Protein abundance in parental human MCF7 breast cancer cells (1 to 293 of 7337)

MCF7 is a widely used estrogen receptor-positive, luminal breast cancer cell line. These parental cells were grown in standard medium with fetal calf serum and 17-beta-estradiol, and their whole-cell proteome was measured.

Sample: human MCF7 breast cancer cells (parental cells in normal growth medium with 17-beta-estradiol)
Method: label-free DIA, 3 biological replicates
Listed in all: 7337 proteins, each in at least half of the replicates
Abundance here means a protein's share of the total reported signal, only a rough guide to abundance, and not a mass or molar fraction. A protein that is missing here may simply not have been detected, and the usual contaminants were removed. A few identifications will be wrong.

rank	gene name	description	abundance (%)
1	H4C1	Histone H4	3.7
2	KRT8	Keratin, type II cytoskeletal 8	2.6
3	GAPDH	Glyceraldehyde-3-phosphate dehydrogenase	1.6
4	KRT19	Keratin, type I cytoskeletal 19	1.2
5	PPIA	Peptidyl-prolyl cis-trans isomerase A	1.1
6	MIF	Macrophage migration inhibitory factor	1
7	HSPB1	Heat shock protein beta-1	0.82
8	HSP90AB1	Heat shock protein HSP 90-beta	0.77
9	KRT18	Keratin, type I cytoskeletal 18	0.69
10	PFN1	Profilin-1	0.66
11	PKM	Pyruvate kinase PKM	0.65
12	HSPA8	Heat shock cognate 71 kDa protein	0.61
13	CFL1	Cofilin-1	0.6
14	EEF2	Elongation factor 2	0.6
15	PRDX1	Peroxiredoxin-1	0.56
16	LDHA	L-lactate dehydrogenase A chain	0.56
17	RAN	GTP-binding nuclear protein Ran	0.55
18	H1-5	Histone H1.5	0.53
19	ALDOA	Fructose-bisphosphate aldolase A	0.5
20	HSP90AA1	Heat shock protein HSP 90-alpha	0.48
21	TUBB	Tubulin beta chain	0.46
22	HSPE1	10 kDa heat shock protein, mitochondrial	0.45
23	HSPD1	60 kDa heat shock protein, mitochondrial	0.43
24	HMGB1	High mobility group protein B1	0.41
25	HNRNPA2B1	Heterogeneous nuclear ribonucleoproteins A2/B1	0.39
26	SLC3A2	Amino acid transporter heavy chain SLC3A2	0.37
27	NPM1	Nucleophosmin	0.36
28	PRDX6	Peroxiredoxin-6	0.36
29	TPI1	Triosephosphate isomerase	0.36
30	YWHAZ	14-3-3 protein zeta/delta	0.35
31	GPI	Glucose-6-phosphate isomerase	0.34
32	HNRNPC	Heterogeneous nuclear ribonucleoproteins C1/C2	0.34
33	RPS18	Small ribosomal subunit protein uS13	0.33
34	RPS25	Small ribosomal subunit protein eS25	0.3
35	EEF1G	Elongation factor 1-gamma	0.29
36	GSTM3	Glutathione S-transferase Mu 3	0.28
37	NME1	Nucleoside diphosphate kinase A	0.28
38	NCL	Nucleolin	0.28
39	RPS7	Small ribosomal subunit protein eS7	0.27
40	MDH2	Malate dehydrogenase, mitochondrial	0.27
41	RPS16	Small ribosomal subunit protein uS9	0.26
42	HNRNPK	Heterogeneous nuclear ribonucleoprotein K	0.26
43	EIF4A1	Eukaryotic initiation factor 4A-I	0.24
44	S100A11	Protein S100-A11	0.24
45	HSP90B1	Endoplasmin	0.23
46	RPL27	Large ribosomal subunit protein eL27	0.23
47	EEF1D	Elongation factor 1-delta	0.22
48	ACTBL2	Beta-actin-like protein 2	0.22
49	EEF1B2	Elongation factor 1-beta	0.22
50	APP	Amyloid-beta precursor protein	0.21
51	PGK1	Phosphoglycerate kinase 1	0.21
52	RPL6	Large ribosomal subunit protein eL6	0.21
53	HSPA1A/HSPA1B	Heat shock 70 kDa protein 1A	0.21
54	PSME1	Proteasome activator complex subunit 1	0.21
55	RPLP2	Large ribosomal subunit protein P2	0.21
56	TXN	Thioredoxin	0.2
57	PTMA	Prothymosin alpha	0.2
58	RACK1	Small ribosomal subunit protein RACK1	0.2
59	RPS15A	Small ribosomal subunit protein uS8	0.2
60	HNRNPU	Heterogeneous nuclear ribonucleoprotein U	0.2
61	AHCY	Adenosylhomocysteinase	0.2
62	PCBP1	Poly(rC)-binding protein 1	0.19
63	ANXA6	Annexin A6	0.19
64	CLTC	Clathrin heavy chain 1	0.19
65	RPS23	Small ribosomal subunit protein uS12	0.19
66	FASN	Fatty acid synthase	0.19
67	RPL27A	Large ribosomal subunit protein uL15	0.19
68	RPL14	Large ribosomal subunit protein eL14	0.19
69	RPS19	Small ribosomal subunit protein eS19	0.19
70	RPS13	Small ribosomal subunit protein uS15	0.19
71	PTGES3	Prostaglandin E synthase 3	0.19
72	RPS5	Small ribosomal subunit protein uS7	0.18
73	P4HB	Protein disulfide-isomerase	0.18
74	SRSF3	Serine/arginine-rich splicing factor 3	0.18
75	TKT	Transketolase	0.18
76	RPL12	Large ribosomal subunit protein uL11	0.18
77	ACTB	Actin, cytoplasmic 1	0.18
78	RPS3	Small ribosomal subunit protein uS3	0.17
79	RPS20	Small ribosomal subunit protein uS10	0.17
80	RPL4	Large ribosomal subunit protein uL4	0.17
81	RPS9	Small ribosomal subunit protein uS4	0.17
82	RPS14	Small ribosomal subunit protein uS11	0.17
83	RPL38	Large ribosomal subunit protein eL38	0.17
84	ATP5F1B	ATP synthase F(1) complex subunit beta, mitochondrial	0.17
85	RPL13	Large ribosomal subunit protein eL13	0.17
86	ATP5F1A	ATP synthase F(1) complex subunit alpha, mitochondrial	0.17
87	RPL35	Large ribosomal subunit protein uL29	0.17
88	RPS4X	Small ribosomal subunit protein eS4, X isoform	0.17
89	ASS1	Argininosuccinate synthase	0.17
90	CCT3	T-complex protein 1 subunit gamma	0.16
91	YWHAQ	14-3-3 protein theta	0.16
92	RPS10	Small ribosomal subunit protein eS10	0.16
93	CALR	Calreticulin	0.16
94	YWHAE	14-3-3 protein epsilon	0.16
95	RPS2	Small ribosomal subunit protein uS5	0.16
96	RPL7A	Large ribosomal subunit protein eL8	0.16
97	RPL23A	Large ribosomal subunit protein uL23	0.16
98	VDAC2	Non-selective voltage-gated ion channel VDAC2	0.16
99	PDIA3	Protein disulfide-isomerase A3	0.16
100	PRDX2	Peroxiredoxin-2	0.16
101	AHNAK	Neuroblast differentiation-associated protein AHNAK	0.16
102	HNRNPAB	Heterogeneous nuclear ribonucleoprotein A/B	0.16
103	RPL11	Large ribosomal subunit protein uL5	0.15
104	NHERF1	Na(+)/H(+) exchange regulatory cofactor NHE-RF1	0.15
105	ABCB6	ATP-binding cassette sub-family B member 6	0.15
106	RPS12	Small ribosomal subunit protein eS12	0.15
107	CCT2	T-complex protein 1 subunit beta	0.15
108	RPS3A	Small ribosomal subunit protein eS1	0.15
109	ANXA5	Annexin A5	0.15
110	H3-7	Histone H3-7	0.15
111	LRRC59	Leucine-rich repeat-containing protein 59	0.15
112	SLC25A5	ADP/ATP translocase 2	0.15
113	PPIB	Peptidyl-prolyl cis-trans isomerase B	0.14
114	RPS6	Small ribosomal subunit protein eS6	0.14
115	TRIM28	Transcription intermediary factor 1-beta	0.14
116	PHB1	Prohibitin 1	0.14
117	RAB17	Ras-related protein Rab-17	0.14
118	PDIA6	Protein disulfide-isomerase A6	0.14
119	RPS8	Small ribosomal subunit protein eS8	0.14
120	TPT1	Translationally-controlled tumor protein	0.14
121	CCT4	T-complex protein 1 subunit delta	0.14
122	RPL15	Large ribosomal subunit protein eL15	0.14
123	RPL22	Large ribosomal subunit protein eL22	0.14
124	TUBB4B	Tubulin beta-4B chain	0.14
125	CS	Citrate synthase, mitochondrial	0.13
126	FKBP4	Peptidyl-prolyl cis-trans isomerase FKBP4	0.13
127	RPL7	Large ribosomal subunit protein uL30	0.13
128	MDH1	Malate dehydrogenase, cytoplasmic	0.13
129	ESD	S-formylglutathione hydrolase	0.13
130	RPL23	Large ribosomal subunit protein uL14	0.13
131	HSPA1L	Heat shock 70 kDa protein 1-like	0.13
132	PARK7	Parkinson disease protein 7	0.13
133	POLD1	DNA polymerase delta catalytic subunit	0.12
134	HSPA9	Stress-70 protein, mitochondrial	0.12
135	GTF3C4	General transcription factor 3C polypeptide 4	0.12
136	RPL31	Large ribosomal subunit protein eL31	0.12
137	S100A13	Protein S100-A13	0.12
138	PEBP1	Phosphatidylethanolamine-binding protein 1	0.12
139	RPL24	Large ribosomal subunit protein eL24	0.12
140	PHB2	Prohibitin-2	0.12
141	PRDX3	Thioredoxin-dependent peroxide reductase, mitochondrial	0.12
142	RPL18	Large ribosomal subunit protein eL18	0.12
143	RPLP0	Large ribosomal subunit protein uL10	0.12
144	CANX	Calnexin	0.12
145	RPL8	Large ribosomal subunit protein uL2	0.11
146	VCP	Transitional endoplasmic reticulum ATPase	0.11
147	RPL10A	Large ribosomal subunit protein uL1	0.11
148	RPS21	Small ribosomal subunit protein eS21	0.11
149	ANXA2	Annexin A2	0.11
150	DHX9	ATP-dependent RNA helicase A	0.11
151	PPA1	Inorganic pyrophosphatase	0.11
152	HNRNPA3	Heterogeneous nuclear ribonucleoprotein A3	0.11
153	MTHFD1	C-1-tetrahydrofolate synthase, cytoplasmic	0.11
154	DDX5	Probable ATP-dependent RNA helicase DDX5	0.11
155	RPL3	Large ribosomal subunit protein uL3	0.11
156	VDAC1	Non-selective voltage-gated ion channel VDAC1	0.11
157	CSE1L	Exportin-2	0.11
158	RPL18A	Large ribosomal subunit protein eL20	0.11
159	LMNA	Prelamin-A/C	0.11
160	RPL28	Large ribosomal subunit protein eL28	0.11
161	CCT8	T-complex protein 1 subunit theta	0.11
162	RAB7A	Ras-related protein Rab-7a	0.11
163	ARHGDIA	Rho GDP-dissociation inhibitor 1	0.11
164	CCT7	T-complex protein 1 subunit eta	0.11
165	RPS24	Small ribosomal subunit protein eS24	0.11
166	RPL13A	Large ribosomal subunit protein uL13	0.1
167	YWHAB	14-3-3 protein beta/alpha	0.1
168	PAICS	Bifunctional phosphoribosylaminoimidazole carboxylase/phosphoribosylaminoimidazole succinocarboxamide synthetase	0.1
169	ENO1	Alpha-enolase	0.1
170	NAP1L1	Nucleosome assembly protein 1-like 1	0.1
171	S100A6	Protein S100-A6	0.1
172	KPNA2	Importin subunit alpha-1	0.1
173	HMGB2	High mobility group protein B2	0.1
174	STIP1	Stress-induced-phosphoprotein 1	0.1
175	APRT	Adenine phosphoribosyltransferase	0.1
176	RPL30	Large ribosomal subunit protein eL30	0.099
177	KPNB1	Importin subunit beta-1	0.099
178	XRCC5	X-ray repair cross-complementing protein 5	0.098
179	PCBP2	Poly(rC)-binding protein 2	0.098
180	TALDO1	Transaldolase	0.096
181	RPLP1	Large ribosomal subunit protein P1	0.096
182	LRPPRC	Leucine-rich PPR motif-containing protein, mitochondrial	0.096
183	CCT5	T-complex protein 1 subunit epsilon	0.096
184	SLC7A5	Large neutral amino acids transporter small subunit 1	0.096
185	COMT	Catechol O-methyltransferase	0.095
186	ACLY	ATP-citrate synthase	0.095
187	CTSD	Cathepsin D	0.094
188	GRPEL2	GrpE protein homolog 2, mitochondrial	0.094
189	TUFM	Elongation factor Tu, mitochondrial	0.094
190	FAU	Ubiquitin-like FUBI-ribosomal protein eS30 fusion protein	0.094
191	SNRPD3	Small nuclear ribonucleoprotein Sm D3	0.094
192	RPL5	Large ribosomal subunit protein uL18	0.094
193	RPL17	Large ribosomal subunit protein uL22	0.092
194	PGD	6-phosphogluconate dehydrogenase, decarboxylating	0.092
195	PSMA4	Proteasome subunit alpha type-4	0.091
196	LMNB1	Lamin-B1	0.091
197	RPS28	Small ribosomal subunit protein eS28	0.09
198	SFPQ	Splicing factor, proline- and glutamine-rich	0.089
199	GDI2	Rab GDP dissociation inhibitor beta	0.089
200	STARD10	START domain-containing protein 10	0.088
201	RPL34	Large ribosomal subunit protein eL34	0.088
202	SYNCRIP	Heterogeneous nuclear ribonucleoprotein Q	0.088
203	CALM1/CALM2/CALM3	Calmodulin-1	0.087
204	G6PD	Glucose-6-phosphate 1-dehydrogenase	0.086
205	HNRNPH1	Heterogeneous nuclear ribonucleoprotein H	0.086
206	PSMA6	Proteasome subunit alpha type-6	0.086
207	TCP1	T-complex protein 1 subunit alpha	0.086
208	ALDOC	Fructose-bisphosphate aldolase C	0.086
209	PHGDH	D-3-phosphoglycerate dehydrogenase	0.086
210	CACYBP	Calcyclin-binding protein	0.085
211	CSTB	Cystatin-B	0.085
212	LGALS1	Galectin-1	0.085
213	SUB1	Activated RNA polymerase II transcriptional coactivator p15	0.085
214	SPTAN1	Spectrin alpha chain, non-erythrocytic 1	0.084
215	PA2G4	Proliferation-associated protein 2G4	0.084
216	SHMT2	Serine hydroxymethyltransferase, mitochondrial	0.083
217	RPS17	Small ribosomal subunit protein eS17	0.083
218	RUVBL2	RuvB-like 2	0.083
219	GSTO1	Glutathione S-transferase omega-1	0.083
220	ERP29	Endoplasmic reticulum resident protein 29	0.083
221	NACA	Nascent polypeptide-associated complex subunit alpha, muscle-specific form	0.082
222	RPL9	Large ribosomal subunit protein uL6	0.082
223	STMN1	Stathmin	0.081
224	PRDX5	Peroxiredoxin-5, mitochondrial	0.081
225	BANF1	Barrier-to-autointegration factor	0.08
226	FLNB	Filamin-B	0.08
227	CCT6A	T-complex protein 1 subunit zeta	0.08
228	CKMT1A	Creatine kinase U-type, mitochondrial	0.08
229	PSMA1	Proteasome subunit alpha type-1	0.079
230	ATIC	Bifunctional purine biosynthesis protein ATIC	0.078
231	CDV3	Protein CDV3 homolog	0.078
232	CYCS	Cytochrome c	0.078
233	KHSRP	Far upstream element-binding protein 2	0.077
234	AHSA1	Activator of 90 kDa heat shock protein ATPase homolog 1	0.076
235	EIF2S1	Eukaryotic translation initiation factor 2 subunit 1	0.076
236	RPL19	Large ribosomal subunit protein eL19	0.076
237	EIF4H	Eukaryotic translation initiation factor 4H	0.075
238	NONO	Non-POU domain-containing octamer-binding protein	0.075
239	GANAB	Neutral alpha-glucosidase AB	0.075
240	HNRNPL	Heterogeneous nuclear ribonucleoprotein L	0.075
241	HNRNPF	Heterogeneous nuclear ribonucleoprotein F	0.075
242	RPSA	Small ribosomal subunit protein uS2	0.074
243	H2AZ1/H2AZ2	Histone H2A.Z	0.074
244	EIF4A3	Eukaryotic initiation factor 4A-III	0.074
245	DSTN	Destrin	0.073
246	MACROH2A1	Core histone macro-H2A.1	0.072
247	MYL6	Myosin light polypeptide 6	0.072
248	YBX1	Y-box-binding protein 1	0.072
249	ETF1	Eukaryotic peptide chain release factor subunit 1	0.072
250	TXNDC17	Thioredoxin domain-containing protein 17	0.071
251	RPS11	Small ribosomal subunit protein uS17	0.071
252	RPL32	Large ribosomal subunit protein eL32	0.071
253	HSPA5	Endoplasmic reticulum chaperone BiP	0.071
254	POTEF	POTE ankyrin domain family member F	0.071
255	ISOC1	Isochorismatase domain-containing protein 1	0.071
256	RPL35A	Large ribosomal subunit protein eL33	0.07
257	HNRNPD	Heterogeneous nuclear ribonucleoprotein D0	0.07
258	ARMT1	Damage-control phosphatase ARMT1	0.07
259	RPL10	Large ribosomal subunit protein uL16	0.07
260	UBE2V1	Ubiquitin-conjugating enzyme E2 variant 1	0.07
261	TPD52L2	Tumor protein D54	0.07
262	KATNAL2	Katanin p60 ATPase-containing subunit A-like 2	0.069
263	PGAM1	Phosphoglycerate mutase 1	0.069
264	RUVBL1	RuvB-like 1	0.069
265	FABP5	Fatty acid-binding protein 5	0.068
266	TBCA	Tubulin-specific chaperone A	0.068
267	RPL21	Large ribosomal subunit protein eL21	0.067
268	NME2	Nucleoside diphosphate kinase B	0.067
269	HNRNPM	Heterogeneous nuclear ribonucleoprotein M	0.067
270	SRSF7	Serine/arginine-rich splicing factor 7	0.067
271	PCNA	Proliferating cell nuclear antigen	0.067
272	PSMA3	Proteasome subunit alpha type-3	0.067
273	CORO1B	Coronin-1B	0.066
274	ANP32A	Acidic leucine-rich nuclear phosphoprotein 32 family member A	0.066
275	HSPH1	Heat shock protein 105 kDa	0.066
276	EWSR1	RNA-binding protein EWS	0.065
277	TPM3	Tropomyosin alpha-3 chain	0.065
278	RPL29	Large ribosomal subunit protein eL29	0.065
279	UBA1	Ubiquitin-like modifier-activating enzyme 1	0.064
280	PABPC1	Polyadenylate-binding protein 1	0.064
281	MINPP1	Multiple inositol polyphosphate phosphatase 1	0.064
282	TMPO	Lamina-associated polypeptide 2, isoform alpha	0.063
283	SRP9	Signal recognition particle 9 kDa protein	0.063
284	SNRPD2	Small nuclear ribonucleoprotein Sm D2	0.063
285	PRMT1	Protein arginine N-methyltransferase 1	0.063
286	SERPINH1	Serpin H1	0.062
287	SLC25A3	Solute carrier family 25 member 3	0.062
288	CLIC1	Chloride intracellular channel protein 1	0.062
289	ANP32B	Acidic leucine-rich nuclear phosphoprotein 32 family member B	0.062
290	S100A16	Protein S100-A16	0.062
291	PSMB6	Proteasome subunit beta type-6	0.062
292	RANBP1	Ran-specific GTPase-activating protein	0.061
293	RPN1	Dolichyl-diphosphooligosaccharide--protein glycosyltransferase subunit 1	0.061

Values are each protein's share of the total measured protein signal, not absolute amounts. The luminal epithelial keratins 8, 18 and 19 rank near the top alongside histones, glycolytic enzymes such as GAPDH, PKM, LDHA and ALDOA, and cytosolic and mitochondrial chaperones, as expected for a proliferating epithelial carcinoma line.